At3g57780, Nucleolar-like protein, Arabidopsis thaliana

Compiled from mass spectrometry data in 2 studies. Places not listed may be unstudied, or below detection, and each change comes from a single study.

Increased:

- pNHP1 line vs wild type [leaves of 28-day-old Arabidopsis thaliana plants]: quantified only in pNHP1 (n=3)
- pNHP2 line vs wild type [leaves of 28-day-old Arabidopsis thaliana plants]: quantified only in pNHP2 (n=3)
- nitrogen starvation vs control with nitrogen, in atg8 nine-gene mutant [Arabidopsis thaliana plants]: 2-fold (n=4)

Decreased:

- nitrogen starvation vs control with nitrogen, in atg5 knockout [Arabidopsis thaliana plants]: 7-fold (n=4)